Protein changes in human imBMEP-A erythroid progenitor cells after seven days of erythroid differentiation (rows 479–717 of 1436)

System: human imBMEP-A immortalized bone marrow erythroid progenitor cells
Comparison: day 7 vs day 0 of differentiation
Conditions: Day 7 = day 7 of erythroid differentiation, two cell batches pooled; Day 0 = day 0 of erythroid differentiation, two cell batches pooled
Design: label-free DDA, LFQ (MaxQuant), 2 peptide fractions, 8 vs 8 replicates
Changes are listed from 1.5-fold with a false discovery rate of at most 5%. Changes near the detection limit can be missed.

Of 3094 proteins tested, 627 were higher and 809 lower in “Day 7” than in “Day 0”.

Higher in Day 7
Gene,Accession,Protein,Fold change
MAVS,Q7Z434,Mitochondrial antiviral-signaling protein,2.5-fold
PLPBP,O94903,Pyridoxal phosphate homeostasis protein,2.5-fold
HS1BP3,Q53T59,HCLS1-binding protein 3,2.5-fold
RHAG,Q02094,Ammonium transporter Rh type A,2.5-fold
RAB6A,P20340,Ras-related protein Rab-6A,2.5-fold
HMGN1,P05114,Non-histone chromosomal protein HMG-14,2.5-fold
SNAP29,O95721,Synaptosomal-associated protein 29,2.5-fold
TRMT112,Q9UI30,Multifunctional methyltransferase subunit TRM112-like protein,2.5-fold
HDGF,P51858,Hepatoma-derived growth factor,2.5-fold
CAT,P04040,Catalase,2.5-fold
CZIB,Q9NWV4,CXXC motif containing zinc binding protein,2.5-fold
NHP2,Q9NX24,H/ACA ribonucleoprotein complex subunit 2,2.5-fold
WDFY1,Q8IWB7,WD repeat and FYVE domain-containing protein 1,2.5-fold
DCAF8,Q5TAQ9,DDB1- and CUL4-associated factor 8,2.5-fold
DNAJB4,Q9UDY4,DnaJ homolog subfamily B member 4,2.4-fold
GTPBP2,Q9BX10,GTP-binding protein 2,2.4-fold
ARL8B,Q9NVJ2,ADP-ribosylation factor-like protein 8B,2.4-fold
TRA2A,Q13595,Transformer-2 protein homolog alpha,2.4-fold
PCK2,Q16822,"Phosphoenolpyruvate carboxykinase [GTP], mitochondrial",2.4-fold
HSD17B11,Q8NBQ5,Estradiol 17-beta-dehydrogenase 11,2.4-fold
GOLGA2,Q08379,Golgin subfamily A member 2,2.4-fold
GYPA,P02724,Glycophorin-A,2.4-fold
MPP1,Q00013,55 kDa erythrocyte membrane protein,2.4-fold
CTSE,P14091,Cathepsin E,2.4-fold
DLST,P36957,"Dihydrolipoyllysine-residue succinyltransferase component of 2-oxoglutarate dehydrogenase complex, mitochondrial",2.4-fold
UQCRB,P14927,Cytochrome b-c1 complex subunit 7,2.4-fold
WDR1,O75083,WD repeat-containing protein 1,2.4-fold
MAD1L1,Q9Y6D9,Mitotic spindle assembly checkpoint protein MAD1,2.4-fold
NIPSNAP1,Q9BPW8,Protein NipSnap homolog 1,2.4-fold
MCCC1,Q96RQ3,"Methylcrotonoyl-CoA carboxylase subunit alpha, mitochondrial",2.4-fold
PDHX,O00330,"Pyruvate dehydrogenase protein X component, mitochondrial",2.4-fold
CTH,P32929,Cystathionine gamma-lyase,2.4-fold
ETFB,P38117,Electron transfer flavoprotein subunit beta,2.4-fold
KTN1,Q86UP2,Kinectin,2.4-fold
ATP5F1EP2/ATP5F1E,Q5VTU8,"ATP synthase subunit epsilon-like protein, mitochondrial",2.4-fold
NHLRC2,Q8NBF2,NHL repeat-containing protein 2,2.4-fold
GCLM,P48507,Glutamate--cysteine ligase regulatory subunit,2.4-fold
NUP58,Q9BVL2,Nucleoporin p58/p45,2.3-fold
AKR1B1,P15121,Aldo-keto reductase family 1 member B1,2.3-fold
PRDX6,P30041,Peroxiredoxin-6,2.3-fold
NPEPPS,P55786,Puromycin-sensitive aminopeptidase,2.3-fold
HMGN4,O00479,High mobility group nucleosome-binding domain-containing protein 4,2.3-fold
USP11,P51784,Ubiquitin carboxyl-terminal hydrolase 11,2.3-fold
PNP,P00491,Purine nucleoside phosphorylase,2.3-fold
ATP6V1B2,P21281,"V-type proton ATPase subunit B, brain isoform",2.3-fold
HSPA1B/HSPA1A,P0DMV9,Heat shock 70 kDa protein 1B,2.3-fold
CMBL,Q96DG6,Carboxymethylenebutenolidase homolog,2.3-fold
STXBP3,O00186,Syntaxin-binding protein 3,2.3-fold
APOOL,Q6UXV4,MICOS complex subunit MIC27,2.3-fold
ERP44,Q9BS26,Endoplasmic reticulum resident protein 44,2.3-fold
STAT1,P42224,Signal transducer and activator of transcription 1-alpha/beta,2.3-fold
ECH1,Q13011,"Delta(3,5)-Delta(2,4)-dienoyl-CoA isomerase, mitochondrial",2.3-fold
H4C1,P62805,Histone H4,2.3-fold
NFKBIB,Q15653,NF-kappa-B inhibitor beta,2.3-fold
SEPTIN6,Q14141,Septin-6,2.3-fold
AKR7A2,O43488,Aflatoxin B1 aldehyde reductase member 2,2.3-fold
MYL12A/MYL12B/MYL9,P19105,Myosin regulatory light chain 12A,2.3-fold
TMT1A,Q9H8H3,Thiol S-methyltransferase TMT1A,2.3-fold
HMGB2,P26583,High mobility group protein B2,2.3-fold
HDHD2,Q9H0R4,Haloacid dehalogenase-like hydrolase domain-containing protein 2,2.3-fold
SQSTM1,Q13501,Sequestosome-1,2.3-fold
GALT,P07902,Galactose-1-phosphate uridylyltransferase,2.3-fold
LGALS3,P17931,Galectin-3,2.3-fold
ATG4A,Q8WYN0,Cysteine protease ATG4A,2.3-fold
EXOC1,Q9NV70,Exocyst complex component 1,2.3-fold
CNRIP1,Q96F85,CB1 cannabinoid receptor-interacting protein 1,2.2-fold
CASP3,P42574,Caspase-3,2.2-fold
LMNB1,P20700,Lamin-B1,2.2-fold
ARPC3,O15145,Actin-related protein 2/3 complex subunit 3,2.2-fold
C15orf40,Q8WUR7,UPF0235 protein C15orf40,2.2-fold
CYB5R1,Q9UHQ9,NADH-cytochrome b5 reductase 1,2.2-fold
VTI1B,Q9UEU0,Vesicle transport through interaction with t-SNAREs homolog 1B,2.2-fold
SH3GLB2,Q9NR46,Endophilin-B2,2.2-fold
ANP32E,Q9BTT0,Acidic leucine-rich nuclear phosphoprotein 32 family member E,2.2-fold
UQCC2,Q9BRT2,Ubiquinol-cytochrome c reductase complex assembly factor 2,2.2-fold
DNAJB2,P25686,DnaJ homolog subfamily B member 2,2.2-fold
U2AF1/U2AF1L4,Q01081,Splicing factor U2AF 35 kDa subunit,2.2-fold
GNAI3,P08754,Guanine nucleotide-binding protein G(i) subunit alpha-3,2.2-fold
GYG1,P46976,Glycogenin-1,2.2-fold
YWHAH,Q04917,14-3-3 protein eta,2.2-fold
TRA2B,P62995,Transformer-2 protein homolog beta,2.2-fold
PGRMC2,O15173,Membrane-associated progesterone receptor component 2,2.2-fold
ECI1,P42126,"Enoyl-CoA delta isomerase 1, mitochondrial",2.2-fold
STX7,O15400,Syntaxin-7,2.2-fold
UBXN1,Q04323,UBX domain-containing protein 1,2.2-fold
SNTB1,Q13884,Beta-1-syntrophin,2.2-fold
UBL5,Q9BZL1,Ubiquitin-like protein 5,2.2-fold
GGA3,Q9NZ52,ADP-ribosylation factor-binding protein GGA3,2.2-fold
SNAP23,O00161,Synaptosomal-associated protein 23,2.1-fold
PGM3,O95394,Phosphoacetylglucosamine mutase,2.1-fold
RIOK3,O14730,Serine/threonine-protein kinase RIO3,2.1-fold
H1-4,P10412,Histone H1.4,2.1-fold
NUP35,Q8NFH5,Nucleoporin NUP35,2.1-fold
HBQ1,P09105,Hemoglobin subunit theta-1,2.1-fold
UBE2V1,Q13404,Ubiquitin-conjugating enzyme E2 variant 1,2.1-fold
PSMD4,P55036,26S proteasome non-ATPase regulatory subunit 4,2.1-fold
IBA57,Q5T440,"Iron-sulfur cluster assembly factor IBA57, mitochondrial",2.1-fold
MTHFR,P42898,Methylenetetrahydrofolate reductase (NADPH),2.1-fold
PDIA3,P30101,Protein disulfide-isomerase A3,2.1-fold
VAT1,Q99536,Synaptic vesicle membrane protein VAT-1 homolog,2.1-fold
FKBP2,P26885,Peptidyl-prolyl cis-trans isomerase FKBP2,2.1-fold
ACY1,Q03154,Aminoacylase-1,2.1-fold
RAB9A,P51151,Ras-related protein Rab-9A,2.1-fold
SSBP1,Q04837,"Single-stranded DNA-binding protein, mitochondrial",2.1-fold
PRKRA,O75569,Interferon-inducible double-stranded RNA-dependent protein kinase activator A,2.1-fold
PSMB7,Q99436,Proteasome subunit beta type-7,2.1-fold
CAPZB,P47756,F-actin-capping protein subunit beta,2.1-fold
IDH2,P48735,"Isocitrate dehydrogenase [NADP], mitochondrial",2.1-fold
PKM,P14618,Pyruvate kinase PKM,2.1-fold
CHMP2A,O43633,Charged multivesicular body protein 2a,2.1-fold
OGDH,Q02218,2-oxoglutarate dehydrogenase complex component E1,2.1-fold
HNRNPUL2,Q1KMD3,Heterogeneous nuclear ribonucleoprotein U-like protein 2,2.1-fold
HSPE1,P61604,"10 kDa heat shock protein, mitochondrial",2.1-fold
NADK2,Q4G0N4,"NAD kinase 2, mitochondrial",2.1-fold
PRKAG1,P54619,5'-AMP-activated protein kinase subunit gamma-1,2.1-fold
HSPD1,P10809,"60 kDa heat shock protein, mitochondrial",2.1-fold
VPS18,Q9P253,Vacuolar protein sorting-associated protein 18 homolog,2-fold
REEP6,Q96HR9,Receptor expression-enhancing protein 6,2-fold
NOP10,Q9NPE3,H/ACA ribonucleoprotein complex subunit 3,2-fold
ERMAP,Q96PL5,Erythroid membrane-associated protein,2-fold

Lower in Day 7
Gene name,Accession,Protein name,Fold change
MRPL1,Q9BYD6,Large ribosomal subunit protein uL1m,4.3-fold
DRG2,P55039,Developmentally-regulated GTP-binding protein 2,4.2-fold
GATA1,P15976,Erythroid transcription factor,4.2-fold
NRDC,O43847,Nardilysin,4.2-fold
POLR2H,P52434,"DNA-directed RNA polymerases I, II, and III subunit RPABC3",4.2-fold
LRBA,P50851,Lipopolysaccharide-responsive and beige-like anchor protein,4.1-fold
DDX5,P17844,Probable ATP-dependent RNA helicase DDX5,4.1-fold
DDX3Y,O15523,ATP-dependent RNA helicase DDX3Y,4.1-fold
ASCC3,Q8N3C0,Activating signal cointegrator 1 complex subunit 3,4.1-fold
GEMIN4,P57678,Gem-associated protein 4,4.1-fold
WDR75,Q8IWA0,WD repeat-containing protein 75,4.1-fold
PIK3AP1,Q6ZUJ8,Phosphoinositide 3-kinase adapter protein 1,4.1-fold
IMPDH2,P12268,Inosine-5'-monophosphate dehydrogenase 2,4-fold
NOL10,Q9BSC4,Nucleolar protein 10,4-fold
NANP,Q8TBE9,N-acylneuraminate-9-phosphatase,4-fold
TUBG1/TUBG2,P23258,Tubulin gamma-1 chain,4-fold
RPS10/RPS10P5,P46783,Small ribosomal subunit protein eS10,4-fold
DCAF7,P61962,DDB1- and CUL4-associated factor 7,4-fold
CHERP,Q8IWX8,Calcium homeostasis endoplasmic reticulum protein,3.9-fold
RPS4Y1,P22090,"Small ribosomal subunit protein eS4, Y isoform 1",3.9-fold
AFG2A,Q8NB90,ATPase family gene 2 protein homolog A,3.9-fold
ABCE1,P61221,ATP-binding cassette sub-family E member 1,3.9-fold
EXOSC10,Q01780,Exosome complex component 10,3.9-fold
TRMT1,Q9NXH9,tRNA (guanine(26)-N(2))-dimethyltransferase,3.9-fold
AFG2B,Q9BVQ7,ATPase family gene 2 protein homolog B,3.9-fold
MEMO1,Q9Y316,Protein MEMO1,3.8-fold
OGT,O15294,UDP-N-acetylglucosamine--peptide N-acetylglucosaminyltransferase 110 kDa subunit,3.8-fold
MRTO4,Q9UKD2,mRNA turnover protein 4 homolog,3.8-fold
WDR36,Q8NI36,WD repeat-containing protein 36,3.8-fold
GNPNAT1,Q96EK6,Glucosamine 6-phosphate N-acetyltransferase,3.8-fold
HSPBP1,Q9NZL4,Hsp70-binding protein 1,3.7-fold
POLDIP3,Q9BY77,Polymerase delta-interacting protein 3,3.7-fold
EXOSC6,Q5RKV6,Exosome complex component MTR3,3.7-fold
IMP3,Q9NV31,U3 small nucleolar ribonucleoprotein protein IMP3,3.7-fold
ARL1,P40616,ADP-ribosylation factor-like protein 1,3.7-fold
NEK9,Q8TD19,Serine/threonine-protein kinase Nek9,3.7-fold
CCDC86,Q9H6F5,Coiled-coil domain-containing protein 86,3.7-fold
AGPS,O00116,"Alkyldihydroxyacetonephosphate synthase, peroxisomal",3.7-fold
PFDN6,O15212,Prefoldin subunit 6,3.7-fold
EXOSC3,Q9NQT5,Exosome complex component RRP40,3.6-fold
JMJD6,Q6NYC1,Bifunctional arginine demethylase and lysyl-hydroxylase JMJD6,3.6-fold
NOC2L,Q9Y3T9,Nucleolar complex protein 2 homolog,3.6-fold
RIOX2,Q8IUF8,Ribosomal oxygenase 2,3.6-fold
ASCC2,Q9H1I8,Activating signal cointegrator 1 complex subunit 2,3.6-fold
PMVK,Q15126,Phosphomevalonate kinase,3.6-fold
MCMBP,Q9BTE3,Mini-chromosome maintenance complex-binding protein,3.6-fold
ECPAS,Q5VYK3,Proteasome adapter and scaffold protein ECM29,3.6-fold
ITGB6,P18564,Integrin beta-6,3.6-fold
RSU1,Q15404,Ras suppressor protein 1,3.5-fold
RRP8,O43159,Ribosomal RNA-processing protein 8,3.5-fold
ILKAP,Q9H0C8,Integrin-linked kinase-associated serine/threonine phosphatase 2C,3.5-fold
STRAP,Q9Y3F4,Serine-threonine kinase receptor-associated protein,3.5-fold
CUL1,Q13616,Cullin-1,3.5-fold
RPS29,P62273,Small ribosomal subunit protein uS14,3.5-fold
MRPL3,P09001,Large ribosomal subunit protein uL3m,3.5-fold
MRPS35,P82673,Small ribosomal subunit protein mS35,3.5-fold
DUSP12,Q9UNI6,Dual specificity protein phosphatase 12,3.5-fold
UTP25,Q68CQ4,U3 small nucleolar RNA-associated protein 25 homolog,3.5-fold
ZW10,O43264,Centromere/kinetochore protein zw10 homolog,3.5-fold
UPF1,Q92900,Regulator of nonsense transcripts 1,3.5-fold
CDK6,Q00534,Cyclin-dependent kinase 6,3.4-fold
NUFIP2,Q7Z417,FMR1-interacting protein NUFIP2,3.4-fold
CCDC25,Q86WR0,Coiled-coil domain-containing protein 25,3.4-fold
MCM5,P33992,DNA replication licensing factor MCM5,3.4-fold
YME1L1,Q96TA2,ATP-dependent zinc metalloprotease YME1L1,3.4-fold
DNAJA1,P31689,DnaJ homolog subfamily A member 1,3.4-fold
MZT2B,Q6NZ67,Mitotic-spindle organizing protein 2B,3.4-fold
YARS2,Q9Y2Z4,"Tyrosine--tRNA ligase, mitochondrial",3.4-fold
MRPS27,Q92552,Small ribosomal subunit protein mS27,3.4-fold
DNAAF10,Q96MX6,Dynein axonemal assembly factor 10,3.4-fold
EXOSC2,Q13868,Exosome complex component RRP4,3.4-fold
RGS10,O43665,Regulator of G-protein signaling 10,3.4-fold
COPG2,Q9UBF2,Coatomer subunit gamma-2,3.4-fold
YJU2,Q9BW85,Splicing factor YJU2,3.3-fold
PQBP1,O60828,Polyglutamine-binding protein 1,3.3-fold
TXLNA,P40222,Alpha-taxilin,3.3-fold
GCA,P28676,Grancalcin,3.3-fold
AATF,Q9NY61,Protein AATF,3.3-fold
NT5DC1,Q5TFE4,5'-nucleotidase domain-containing protein 1,3.3-fold
PRPSAP1,Q14558,Phosphoribosyl pyrophosphate synthase-associated protein 1,3.3-fold
ZNF593,O00488,Zinc finger protein 593,3.3-fold
MTDH,Q86UE4,Protein LYRIC,3.3-fold
TRMT2A,Q8IZ69,tRNA (uracil-5-)-methyltransferase homolog A,3.3-fold
TMEM33,P57088,Transmembrane protein 33,3.2-fold
PPP6R1,Q9UPN7,Serine/threonine-protein phosphatase 6 regulatory subunit 1,3.2-fold
RCC2,Q9P258,Protein RCC2,3.2-fold
TIMM13,Q9Y5L4,Mitochondrial import inner membrane translocase subunit Tim13,3.2-fold
MRPL9,Q9BYD2,Large ribosomal subunit protein bL9m,3.2-fold
AKAP8,O43823,A-kinase anchor protein 8,3.2-fold
NGDN,Q8NEJ9,Neuroguidin,3.2-fold
IK,Q13123,Protein Red,3.2-fold
RPL11,P62913,Large ribosomal subunit protein uL5,3.2-fold
DCAF1,Q9Y4B6,DDB1- and CUL4-associated factor 1,3.2-fold
MICALL2,Q8IY33,MICAL-like protein 2,3.2-fold
PDK1,Q15118,"[Pyruvate dehydrogenase (acetyl-transferring)] kinase isozyme 1, mitochondrial",3.2-fold
PEF1,Q9UBV8,Peflin,3.2-fold
AP3D1,O14617,AP-3 complex subunit delta-1,3.2-fold
DDX42,Q86XP3,ATP-dependent RNA helicase DDX42,3.1-fold
CWF19L1,Q69YN2,CWF19-like protein 1,3.1-fold
GPHN,Q9NQX3,Gephyrin,3.1-fold
CDK4,P11802,Cyclin-dependent kinase 4,3.1-fold
DDX52,Q9Y2R4,Probable ATP-dependent RNA helicase DDX52,3.1-fold
TBL3,Q12788,Transducin beta-like protein 3,3.1-fold
EIF2D,P41214,Eukaryotic translation initiation factor 2D,3.1-fold
DNAJC19,Q96DA6,Mitochondrial import inner membrane translocase subunit TIM14,3.1-fold
STEEP1,Q9H5V9,STING ER exit protein,3.1-fold
TRMT6,Q9UJA5,tRNA (adenine(58)-N(1))-methyltransferase non-catalytic subunit TRM6,3.1-fold
LARP1,Q6PKG0,La-related protein 1,3.1-fold
NLE1,Q9NVX2,Notchless protein homolog 1,3.1-fold
ATRIP,Q8WXE1,ATR-interacting protein,3-fold
CPSF3,Q9UKF6,Cleavage and polyadenylation specificity factor subunit 3,3-fold
PPWD1,Q96BP3,Peptidylprolyl isomerase domain and WD repeat-containing protein 1,3-fold
MTREX,P42285,Exosome RNA helicase MTR4,3-fold
EDC3,Q96F86,Enhancer of mRNA-decapping protein 3,3-fold
PSMG3,Q9BT73,Proteasome assembly chaperone 3,3-fold
CNOT9,Q92600,CCR4-NOT transcription complex subunit 9,3-fold
RBFA,Q8N0V3,"Putative ribosome-binding factor A, mitochondrial",2.9-fold
UMPS,P11172,Uridine 5'-monophosphate synthase,2.9-fold
SETD3,Q86TU7,Actin-histidine N-methyltransferase,2.9-fold